**Bacteroides thetaiotaomicron trpB Tryptophan synthase beta chain [Q8AAD2]**

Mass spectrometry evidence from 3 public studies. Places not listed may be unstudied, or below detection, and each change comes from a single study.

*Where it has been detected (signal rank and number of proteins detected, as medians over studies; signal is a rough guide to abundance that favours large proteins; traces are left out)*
- cultured cells — no. 770 of 1900 (2 studies, 440 to 1100)
- cultured cells (Bacteroides thetaiotaomicron with Agathobacter rectalis) — no. 1100 of 2000 (1 study)

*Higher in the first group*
- BT1221 (G6PDH) deletion vs wild type — whole cells of Bacteroides thetaiotaomicron VPI-5482 — 2.1x (n=6)